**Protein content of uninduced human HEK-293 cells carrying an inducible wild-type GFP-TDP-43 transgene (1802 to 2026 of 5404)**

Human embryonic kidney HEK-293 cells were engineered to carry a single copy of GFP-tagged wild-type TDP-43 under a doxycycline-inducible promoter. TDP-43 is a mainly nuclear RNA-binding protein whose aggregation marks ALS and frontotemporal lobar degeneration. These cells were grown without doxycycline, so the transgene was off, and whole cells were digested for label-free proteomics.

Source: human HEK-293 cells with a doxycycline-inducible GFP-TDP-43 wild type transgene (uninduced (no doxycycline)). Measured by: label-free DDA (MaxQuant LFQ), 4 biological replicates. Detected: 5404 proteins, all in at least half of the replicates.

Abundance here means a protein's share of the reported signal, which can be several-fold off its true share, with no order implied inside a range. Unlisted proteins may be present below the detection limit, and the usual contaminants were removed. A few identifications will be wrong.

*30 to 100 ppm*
- AAAS [Q9NRG9]
- AAR2 [Q9Y312]
- ABI1 [Q8IZP0]
- ACADVL [P49748]
- ACO1 [P21399]
- ADD3 [Q9UEY8]
- ADI1 [Q9BV57]
- ADK [P55263]
- AGFG1 [P52594]
- AP2M1 [Q96CW1]
- ARHGEF2 [Q92974]
- ASH2L [Q9UBL3]
- ASPH [Q12797]
- ATP6V1C1 [P21283]
- ATXN2 [Q99700]
- BAG3 [O95817]
- BAIAP2 [Q9UQB8]
- BPTF [Q12830]
- BRD2 [P25440]
- CAMK2D [Q13557]
- CARM1 [Q86X55]
- CCDC86 [Q9H6F5]
- CDC27 [P30260]
- CDH2 [P19022]
- CELF2 [O95319]
- CHMP4A [Q9BY43]
- CHMP5 [Q9NZZ3]
- CKAP2 [Q8WWK9]
- CLASP1 [Q7Z460]
- CLASP2 [O75122]
- CLCC1 [Q96S66]
- CNOT3 [O75175]
- COA7 [Q96BR5]
- COIL [P38432]
- COX7A2 [P14406]
- CPSF3 [Q9UKF6]
- CREB1 [P16220]
- CRTAP [O75718]
- CSTF1 [Q05048]
- CTNNB1 [P35222]
- CTSB [P07858]
- CUL4A [Q13619]
- CUX1 [P39880]
- CWC27 [Q6UX04]
- CYB5A [P00167]
- DCUN1D5 [Q9BTE7]
- DDX10 [Q13206]
- DHCR7 [Q9UBM7]
- DIABLO [Q9NR28]
- DLG1 [Q12959]
- DR1 [Q01658]
- ECHDC1 [Q9NTX5]
- EEF1A2 [Q05639]
- EIF2AK2 [P19525]
- EIF2B1 [Q14232]
- EXOSC4 [Q9NPD3]
- EXOSC6 [Q5RKV6]
- EXOSC7 [Q15024]
- FKBP11 [Q9NYL4]
- FMR1 [Q06787]
- FTH1 [P02794]
- FXR2 [P51116]
- GCC2 [Q8IWJ2]
- GNA11 [P29992]
- GNL3L [Q9NVN8]
- GNPDA1 [P46926]
- GOLGA3 [Q08378]
- GORASP2 [Q9H8Y8]
- GSK3A [P49840]
- GTF3C5 [Q9Y5Q8]
- HEATR3 [Q7Z4Q2]
- HEXIM1 [O94992]
- HIBADH [P31937]
- IGF2R [P11717]
- ILKAP [Q9H0C8]
- INF2 [Q27J81]
- KCTD12 [Q96CX2]
- KIF1A [Q12756]
- LACTB2 [Q53H82]
- LRBA [P50851]
- LUC7L [Q9NQ29]
- LUZP1 [Q86V48]
- LYN [P07948]
- LYPLA2 [O95372]
- LYRM7 [Q5U5X0]
- MAK16 [Q9BXY0]
- MAPRE2 [Q15555]
- MESD [Q14696]
- MIPEP [Q99797]
- MOGS [Q13724]
- MPHOSPH10 [O00566]
- MRI1 [Q9BV20]
- MRPL11 [Q9Y3B7]
- MRPL16 [Q9NX20]
- MRPL23 [Q16540]
- MRPL24 [Q96A35]
- MRPL38 [Q96DV4]
- MRPS2 [Q9Y399]
- MRPS34 [P82930]
- MRPS6 [P82932]
- MSI2 [Q96DH6]
- MTAP [Q13126]
- MTPAP [Q9NVV4]
- MYO1D [O94832]
- NCAM1 [P13591]
- NDUFC2 [O95298]
- NDUFV1 [P49821]
- NELFA [Q9H3P2]
- NFS1 [Q9Y697]
- NIT2 [Q9NQR4]
- NOC4L [Q9BVI4]
- NOL10 [Q9BSC4]
- NOL6 [Q9H6R4]
- NOP53 [Q9NZM5]
- NSD2 [O96028]
- NTMT1 [Q9BV86]
- NUP35 [Q8NFH5]
- NUP88 [Q99567]
- OCIAD1 [Q9NX40]
- OCLN [Q16625]
- OGA [O60502]
- OGFOD1 [Q8N543]
- OGFR [Q9NZT2]
- PAIP1 [Q9H074]
- PAK4 [O96013]
- PARD3 [Q8TEW0]
- PC [P11498]
- PCNP [Q8WW12]
- PDS5B [Q9NTI5]
- PDXDC1 [Q6P996]
- PELO [Q9BRX2]
- PEX14 [O75381]
- PEX19 [P40855]
- PHAX [Q9H814]
- PKN1 [Q16512]
- PKP2 [Q99959]
- PLPBP [O94903]
- PLS1 [Q14651]
- PM20D2 [Q8IYS1]
- PMM2 [O15305]
- POGLUT2 [Q6UW63]
- POGZ [Q7Z3K3]
- POLD1 [P28340]
- PPIE [Q9UNP9]
- PPME1 [Q9Y570]
- PPP1CA [P62136]
- PPP1R7 [Q15435]
- PPP1R8 [Q12972]
- PPP6R1 [Q9UPN7]
- PPWD1 [Q96BP3]
- PRKAA1 [Q13131]
- PSMB3 [P49720]
- PTRH2 [Q9Y3E5]
- PUM1 [Q14671]
- PUS1 [Q9Y606]
- RAB35 [Q15286]
- RABGGTA [Q92696]
- RAD51 [Q06609]
- RBM15 [Q96T37]
- RBM22 [Q9NW64]
- RCL1 [Q9Y2P8]
- REXO2 [Q9Y3B8]
- RFC5 [P40937]
- RHEB [Q15382]
- RIDA [P52758]
- RLIG1 [Q8N999]
- RNASEH2C [Q8TDP1]
- RNF114 [Q9Y508]
- ROCK2 [O75116]
- RRP9 [O43818]
- SACM1L [Q9NTJ5]
- SCAF11 [Q99590]
- SCAF4 [O95104]
- SCAF8 [Q9UPN6]
- SCO1 [O75880]
- SCRN1 [Q12765]
- SDAD1 [Q9NVU7]
- SDCBP [O00560]
- SEC61B [P60468]
- SERPINB6 [P35237]
- SGTB [Q96EQ0]
- SIN3A [Q96ST3]
- SLC25A24 [Q6NUK1]
- SLC4A1AP [Q9BWU0]
- SMARCD2 [Q92925]
- SNCA [P37840]
- SNRPE [P62304]
- SQSTM1 [Q13501]
- SRGAP2 [O75044]
- SRSF4 [Q08170]
- STIM1 [Q13586]
- STRN [O43815]
- STRN3 [Q13033]
- SUMF2 [Q8NBJ7]
- TCAF1 [Q9Y4C2]
- THNSL1 [Q8IYQ7]
- TJP1 [Q07157]
- TM9SF3 [Q9HD45]
- TMED2 [Q15363]
- TNPO3 [Q9Y5L0]
- TP53 [P04637]
- TRIM4 [Q9C037]
- TRMT1 [Q9NXH9]
- TRMT2A [Q8IZ69]
- TRMT6 [Q9UJA5]
- TRMT61A [Q96FX7]
- TXN2 [Q99757]
- TXNDC9 [O14530]
- UBR5 [O95071]
- UBR7 [Q8N806]
- UFC1 [Q9Y3C8]
- UFD1 [Q92890]
- UPF3B [Q9BZI7]
- USP11 [P51784]
- UTP18 [Q9Y5J1]
- VTA1 [Q9NP79]
- WDR5 [P61964]
- WDR70 [Q9NW82]
- WDR75 [Q8IWA0]
- WTAP [Q15007]
- YRDC [Q86U90]
- YTHDC2 [Q9H6S0]
- YY1 [P25490]
- ZNF598 [Q86UK7]
- ZW10 [O43264]